# Homo sapiens DNA mismatch repair protein Msh2 (MSH2) [P43246] (entries 1 to 238 of 953)

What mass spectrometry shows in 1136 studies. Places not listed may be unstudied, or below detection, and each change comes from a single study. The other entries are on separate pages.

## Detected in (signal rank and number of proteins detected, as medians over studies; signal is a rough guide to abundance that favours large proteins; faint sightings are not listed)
- A375R cells; no. 100 of 5600 (1 study)
- embryoid bodies; no. 150 of 7200 (1 study)
- stem cell-derived cerebral organoids; no. 130 of 5600 (1 study)
- cervical squamous cell carcinoma cells; no. 160 of 6300 (1 study)
- COR-L24 cells; no. 230 of 8500 (1 study)
- OCI-Ly1 cells; no. 230 of 7900 (1 study)
- NCI-H660 cells; no. 270 of 9500 (1 study)
- iPS cells; no. 180 of 3400 (5 studies, 160 to 950)
- CHME3 cells; no. 210 of 3800 (1 study)
- GSC456 glioblastoma stem cells; no. 320 of 7000 (1 study)
- NT2-D1 cells; no. 280 of 4800 (1 study)
- Ewing sarcoma xenograft tumors (Homo sapiens with Mus musculus); no. 310 of 5600 (1 study)
- RC-K8 cells; no. 360 of 7800 (1 study)
- WaGa cells (Homo sapiens with Merkel cell polyomavirus); no. 270 of 4200 (1 study)
- iPSC-derived neuronal cells; no. 370 of 7600 (1 study)
- A549-hACE2 cells (Homo sapiens with Severe acute respiratory syndrome coronavirus 2); no. 360 of 6700 (1 study)
- KYSE-270 cells; no. 400 of 8300 (1 study)
- embryonic stem cells; no. 370 of 7100 (6 studies, 140 to 890)
- Merkel cell carcinoma xenograft tumor (Homo sapiens with Mus musculus); no. 470 of 11000 (1 study)
- A549 cells (Homo sapiens with Simian adenovirus Y25 with Severe acute respiratory syndrome coronavirus 2); no. 370 of 6400 (1 study)
- A549-hACE2 cells; no. 380 of 6700 (1 study)
- 1BR3-hTERT cells; no. 410 of 7400 (1 study)
- MOLT-4 cells; no. 350 of 5600 (2 studies, 250 to 460)
- giant cell tumor of bone cells; no. 410 of 7000 (1 study)
- MCF7 and T47D cells; no. 420 of 7400 (1 study)
- trophectoderm-like cells; no. 460 of 8600 (1 study)
- mammary epithelial and breast cancer cell lines; no. 320 of 4300 (1 study)
- cancer cell lines; no. 410 of 6900 (2 studies, 270 to 550)
- induced pluripotent stem cells; no. 420 of 7000 (20 studies, middle half 310 to 600)
- U1 cells (Homo sapiens with Human immunodeficiency virus 1); no. 400 of 6400 (1 study)
- A549 cells (Homo sapiens with Human adenovirus C serotype 5); no. 380 of 5600 (1 study)
- PeTa cells; no. 310 of 3700 (1 study)
- H9 embryonic stem cells; no. 350 of 4600 (1 study)
- T-ALL cells; no. 460 of 7500 (1 study)
- 293T cells (Homo sapiens with Severe acute respiratory syndrome coronavirus 2); no. 460 of 7600 (1 study)
- MKL-1 cells (Homo sapiens with Merkel cell polyomavirus); no. 340 of 3900 (1 study)
- MAST109 cells; no. 520 of 8700 (1 study)
- osteosarcoma cells; no. 480 of 7100 (1 study)
- iPSC-derived cardiac cells; no. 470 of 6800 (1 study)
- LM2 cells; no. 490 of 7400 (1 study)
- hESC-derived organoids; no. 490 of 7200 (1 study)
- KCNR cells; no. 540 of 8700 (1 study)
- SU.86.86 cells; no. 530 of 7900 (1 study)
- D283 Med cells; no. 580 of 9600 (1 study)
- iPSC-derived neural stem cells (Homo sapiens with Dengue virus); no. 230 of 1500 (1 study)
- iPSC-derived neural cells; no. 560 of 8300 (1 study)
- SEM cells; no. 560 of 8100 (1 study)
- A673 cells; no. 480 of 5900 (2 studies, 340 to 620)
- P12-ICHIKAWA cells; no. 360 of 3300 (1 study)
- iPSC-derived neural stem cells; no. 240 of 1500 (1 study)
- 2102Ep cells; no. 360 of 3200 (1 study)
- 1321N1 cells; no. 670 of 11000 (1 study)
- ovarian clear cell carcinoma cells; no. 500 of 6100 (1 study)
- iPSC-derived neural stem cells (Homo sapiens with Zika virus); no. 250 of 1500 (1 study)
- MDA-MB-468 cells; no. 490 of 5600 (5 studies, 360 to 810)
- SaOS-2 cells; no. 480 of 5400 (2 studies, 440 to 520)
- TEX cells; no. 550 of 6800 (1 study)
- JeKo-1 cells; no. 500 of 5500 (1 study)
- PEER cells; no. 400 of 3400 (1 study)
- BT-549 cells; no. 540 of 5900 (4 studies, 300 to 1900)
- LOUCY cells; no. 420 of 3600 (1 study)
- ChiPS4 cells; no. 430 of 3900 (1 study)
- Mast97 cells; no. 670 of 8700 (1 study)
- Flp-In T-REx 293 cells; no. 670 of 8300 (1 study)
- NCI-H1568 cells; no. 620 of 7200 (1 study)
- HLE-B3 cells; no. 500 of 4600 (1 study)
- SH-SY5Y cells; no. 630 of 7100 (16 studies, middle half 380 to 970)
- iPSC-derived podocytes; no. 440 of 3400 (1 study)
- CD34+ hematopoietic stem/progenitor cells; no. 630 of 7000 (1 study)
- ventricular zone; no. 380 of 2600 (1 study)
- SNU-423 cells; no. 610 of 6600 (1 study)
- NCM460 cells; no. 280 of 1300 (1 study)
- MEL202 R625G-DEG cells; no. 680 of 7900 (1 study)
- B-ALL cells; no. 330 of 1800 (1 study)
- cerebral organoids; no. 590 of 5700 (8 studies, middle half 470 to 830)
- SNU-C5 cells (Homo sapiens with Escherichia coli); no. 740 of 9100 (1 study)
- U2OS cells; no. 550 of 5000 (19 studies, middle half 400 to 920)
- pluripotent stem cells; no. 590 of 5600 (1 study)
- LM3 cells; no. 580 of 5300 (1 study)
- SNU-C5 cells; no. 720 of 8000 (1 study)
- PNT1A cells; no. 600 of 5300 (1 study)
- neural progenitor cells; no. 620 of 5700 (5 studies, 610 to 970)
- fibroblasts (Homo sapiens with Human betaherpesvirus 5); no. 690 of 6900 (1 study)
- 293T cells; no. 610 of 5400 (2 studies, 480 to 740)
- imBMEP-A cells; no. 490 of 3500 (1 study)
- telencephalic organoids; no. 640 of 5900 (1 study)
- hematopoietic stem cells; no. 500 of 3500 (1 study)
- neural stem cell spheroids; no. 430 of 2600 (1 study)
- TT cells; no. 770 of 8100 (1 study)
- NCI-H23 cells; no. 630 of 5400 (2 studies, 540 to 730)
- medulloblastoma; no. 750 of 7700 (2 studies, 510 to 990)
- neural stem cells; no. 790 of 8400 (2 studies, 370 to 1200)
- ALL-SIL cells; no. 500 of 3300 (1 study)
- CCRF-CEM cells; no. 520 of 3600 (1 study)
- Huh7 cells (Homo sapiens with MERS coronavirus); no. 720 of 6900 (1 study)
- KBM-7 cells; no. 760 of 7500 (1 study)
- SK-N-BE(2) cells (Homo sapiens with Human alphaherpesvirus 3); no. 670 of 5600 (1 study)
- naive pluripotent stem cells; no. 600 of 4300 (1 study)
- lymphoblastoid cells; no. 560 of 3600 (2 studies, 380 to 740)
- HaCaT cells (Homo sapiens with Human alphaherpesvirus 1); no. 720 of 5800 (1 study)
- neuroblastoma cells; no. 580 of 3800 (1 study)
- low-grade serous ovarian cancer cells; no. 560 of 3400 (1 study)
- TIG-3 cells; no. 790 of 6700 (1 study)
- MDA-MB-435 cells; no. 440 of 2000 (1 study)
- K029A cells; no. 810 of 6600 (1 study)
- MDA-MB-231-LM2 cells; no. 750 of 5600 (1 study)
- CD34+ bone marrow cells; no. 640 of 4100 (1 study)
- PSN1 cells; no. 960 of 8900 (1 study)
- HCCLM3 cells; no. 780 of 5800 (1 study)
- OMM2.3 cells; no. 580 of 3300 (1 study)
- 92-1 cells; no. 550 of 2900 (1 study)
- LS180 cells; no. 1100 of 11000 (1 study)
- A549-ACE2 cells; no. 770 of 5700 (3 studies, 520 to 2100)
- NT2 cells; no. 800 of 6100 (2 studies, 720 to 890)
- Ewing sarcoma cells; no. 880 of 7300 (1 study)
- Caco-2 cells; no. 780 of 5700 (4 studies, 580 to 1600)
- A549 cells (Homo sapiens with Influenza A virus); no. 880 of 7100 (4 studies, 740 to 1200)
- Patu-T cells; no. 550 of 2800 (1 study)
- QBI-293 cells; no. 870 of 7000 (1 study)
- SeAx cells; no. 620 of 3500 (1 study)
- bone marrow plasma cells; no. 810 of 5900 (1 study)
- bladder cancer cell lines; no. 740 of 4900 (1 study)
- A549-ACE2 cells (Homo sapiens with Severe acute respiratory syndrome coronavirus 2); no. 800 of 5700 (3 studies, 530 to 2200)
- HUVEC-CS cells; no. 820 of 5900 (1 study)
- U937 cells; no. 780 of 5400 (6 studies, 350 to 1300)
- SW480 cells; no. 860 of 6500 (9 studies, middle half 710 to 980)
- LNCaP-abl cells; no. 470 of 1900 (1 study)
- UT-7 cells; no. 830 of 5900 (1 study)
- OCI cells; no. 580 of 2900 (1 study)
- lymphoma cell lines; no. 1000 of 9100 (1 study)
- RS4;11 cells; no. 830 of 5800 (1 study)
- UM-UC-3 cells; no. 700 of 4100 (2 studies, 610 to 790)
- iPSC-derived cardiomyocyte differentiation culture; no. 720 of 4400 (1 study)
- THP-1 macrophages (Homo sapiens with Vaccinia virus); no. 940 of 7200 (1 study)
- T24 cells; no. 740 of 4400 (4 studies, 530 to 1300)
- LX-2 cells; no. 950 of 7300 (2 studies, 890 to 1000)
- melanoma; no. 950 of 7300 (3 studies, 920 to 2600)
- SET-2 cells; no. 860 of 5900 (1 study)
- mesangial cells; no. 930 of 6800 (1 study)
- Hep3B2.1-7 cells; no. 910 of 6600 (1 study)
- medulloblastoma tumor; no. 1000 of 8300 (1 study)
- NCI-H929 cells; no. 1000 of 8500 (1 study)
- HEK293 cells; no. 860 of 5700 (50 studies, middle half 680 to 1100)
- SKM-1 cells; no. 880 of 6000 (1 study)
- C-28/I2 cells; no. 710 of 3800 (1 study)
- brainstem organoids; no. 630 of 3000 (1 study)
- SCC13 cells; no. 760 of 4400 (1 study)
- MelJuSo cells; no. 820 of 5000 (2 studies, 780 to 870)
- SKOV3-IP1 cells; no. 920 of 6300 (1 study)
- PLB-985 cells; no. 900 of 5900 (1 study)
- LUHMES cells; no. 810 of 4700 (2 studies, 620 to 990)
- SIG-M5 cells; no. 900 of 5800 (1 study)
- HFFF-TERT fibroblasts; no. 970 of 6900 (2 studies, 830 to 1100)
- HFFF-TERT fibroblasts (Homo sapiens with Vaccinia virus); no. 980 of 6900 (2 studies, 820 to 1100)
- KG-1 cells; no. 920 of 6000 (1 study)
- HEL92.1.7 cells; no. 900 of 5800 (1 study)
- KG-1a cells; no. 920 of 6000 (1 study)
- HAP1 cells; no. 1000 of 7000 (12 studies, middle half 630 to 1300)
- SW620 cells; no. 850 of 5000 (6 studies, 530 to 1300)
- Flp-In 293 cells; no. 1000 of 7700 (1 study)
- pancreatic duct-like organoids; no. 860 of 5200 (2 studies, 720 to 990)
- A549 cells (Homo sapiens with Influenza B virus); no. 870 of 5300 (1 study)
- A549 cells; no. 950 of 6300 (28 studies, middle half 650 to 1300)
- Huh7 cells (Homo sapiens with SARS coronavirus); no. 970 of 6500 (1 study)
- Caco-2 cells (Homo sapiens with Severe acute respiratory syndrome coronavirus 2); no. 860 of 5100 (4 studies, 540 to 1500)
- ML-2 cells; no. 930 of 5800 (1 study)
- A431/CCKBR cells; no. 730 of 3500 (1 study)
- ME-1 cells; no. 930 of 5800 (1 study)
- hTERT RPE-1 cells; no. 1000 of 7100 (3 studies, 730 to 1500)
- PL-21 cells; no. 940 of 5700 (1 study)
- GAMG cells; no. 1000 of 7000 (2 studies, 940 to 1100)
- DKFZ-BT66 cells; no. 930 of 5700 (1 study)
- iPSC-derived cardioids; no. 840 of 4600 (1 study)
- Burkitt lymphoma tumor; no. 860 of 4900 (1 study)
- 22Rv1 cells; no. 880 of 5100 (5 studies, 530 to 4400)
- gastric cancer cell lines; no. 1100 of 7500 (1 study)
- T-REx-293 cells; no. 1000 of 7100 (2 studies, 680 to 1400)
- skeletal muscle fibers; no. 660 of 2800 (2 studies, 260 to 1100)
- fibroblasts (Homo sapiens with Murine respirovirus); no. 1100 of 7300 (1 study)
- iPSC-derived retinal pigment epithelium; no. 1100 of 7600 (1 study)
- ERα-CALUX cells; no. 860 of 4700 (1 study)
- HT-1080 cells; no. 900 of 5000 (5 studies, 790 to 2300)
- A375 cells; no. 960 of 5800 (15 studies, middle half 520 to 1000)
- cultured cancer cells; no. 1200 of 8300 (1 study)
- testis; no. 960 of 5700 (1 study)
- SW1990 cells; no. 1100 of 7000 (1 study)
- HEK293T cells; no. 910 of 5100 (48 studies, middle half 740 to 1200)
- 143B cells; no. 860 of 4500 (1 study)
- A2780 cells; no. 1000 of 6100 (4 studies, 560 to 1300)
- Calu-3 cells (Homo sapiens with Severe acute respiratory syndrome coronavirus 2); no. 1100 of 7400 (4 studies, 500 to 1700)
- C1R cells; no. 600 of 2200 (1 study)
- AML blasts; no. 970 of 5800 (2 studies, 810 to 1100)
- A1847 cells; no. 850 of 4400 (1 study)
- K562 cells; no. 990 of 5900 (23 studies, middle half 430 to 1300)
- SK-N-SH cells (Homo sapiens with Severe acute respiratory syndrome coronavirus 2); no. 880 of 4600 (1 study)
- double-positive cells; no. 980 of 5800 (1 study)
- iPSC-derived midbrain progenitor cells; no. 1100 of 6700 (1 study)
- tumor; no. 1000 of 6200 (1 study)
- mobilized peripheral blood CD34+ cells; no. 1200 of 8300 (1 study)
- Calu-3 cells; no. 1100 of 7400 (2 studies, 850 to 1400)
- HEK293T cells (Homo sapiens with Severe acute respiratory syndrome coronavirus 2); no. 940 of 5200 (1 study)
- KM12L4a cells; no. 980 of 5600 (1 study)
- MIA PaCa-2 cells; no. 940 of 5200 (12 studies, middle half 730 to 1100)
- Expi293F cells; no. 770 of 3400 (1 study)
- EOL-1 cells; no. 1000 of 5900 (1 study)
- SK-MEL-2 cells; no. 1100 of 6600 (1 study)
- SW480 and SW620 cells; no. 800 of 3700 (1 study)
- LPS141 cells; no. 1100 of 6600 (1 study)
- prostate tumor orthograft (Homo sapiens with Mus musculus); no. 730 of 3100 (1 study)
- Ramos cells; no. 890 of 4500 (5 studies, 580 to 1100)
- MNT-1 cells; no. 1000 of 5800 (2 studies, 540 to 1500)
- LS1034 cells; no. 1200 of 7900 (1 study)
- A-498 cells; no. 980 of 5300 (2 studies, 730 to 1200)
- SD-1 cells; no. 1000 of 5700 (1 study)
- SK-N-BE(2) cells; no. 1100 of 6600 (2 studies, 780 to 1400)
- SK-MEL-28 cells; no. 1100 of 7000 (2 studies, 1100 to 1200)
- H4 neuroglioma cells; no. 800 of 3500 (1 study)
- CD4+ T cells; no. 1200 of 7700 (3 studies, 610 to 2200)
- HT-29 cells; no. 1200 of 7500 (5 studies, 340 to 1700)
- A431 cells; no. 1100 of 6200 (4 studies, 840 to 1500)
- peripheral blood leukemia cells; no. 1000 of 5600 (3 studies, 990 to 1200)
- AC16 cells; no. 1100 of 6500 (2 studies, 950 to 1300)
- MD55A3 cells; no. 1200 of 7700 (1 study)
- Huh7 cells (Homo sapiens with Severe acute respiratory syndrome coronavirus 2); no. 1100 of 5900 (2 studies, 940 to 1200)
- HFFF-TERT fibroblasts (Homo sapiens with Human betaherpesvirus 5); no. 1200 of 7000 (2 studies, 880 to 1400)
- cortical organoids; no. 970 of 4900 (4 studies, 560 to 1600)
- RERF-LC-KJ cells; no. 790 of 3300 (1 study)
- luminal progenitor cells; no. 1100 of 5800 (1 study)
- RD cells; no. 1200 of 7700 (2 studies, 1000 to 1400)
- SW1463 cells; no. 1300 of 8600 (1 study)
- foreskin fibroblasts; no. 1200 of 7200 (1 study)
- HSMM-C3 cells; no. 900 of 4100 (1 study)
- SUIT-2.028 cells; no. 590 of 1700 (1 study)
- glioma stem cells; no. 1200 of 7000 (3 studies, 850 to 1400)
- NB4 cells; no. 990 of 4900 (2 studies, 710 to 1300)
- OV81.2 cells; no. 1200 of 7200 (1 study)
- OECM-1 cells; no. 1200 of 6700 (1 study)
- HMC3 cells; no. 1300 of 8100 (2 studies, 600 to 2000)